## Vitis vinifera VIT_08s0007g04400 RNA helicase [F6HKF1]

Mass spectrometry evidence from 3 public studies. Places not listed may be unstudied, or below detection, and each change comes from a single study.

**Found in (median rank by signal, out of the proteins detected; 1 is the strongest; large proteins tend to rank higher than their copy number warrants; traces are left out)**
• berry skin  no. 340 of 1000 (1 study)
• berry skin (Vitis vinifera with Vitis berlandieri with Vitis riparia)  no. 370 of 1000 (1 study)
• berry skin (Vitis vinifera with Vitis labrusca)  no. 350 of 820 (1 study)
• berry mesocarp  no. 470 of 1400 (1 study)
• young leaf (Vitis vinifera with Grapevine red blotch virus)  no. 1600 of 2400 (1 study)
• leaf (Vitis vinifera with Grapevine red blotch virus)  no. 1700 of 2400 (1 study)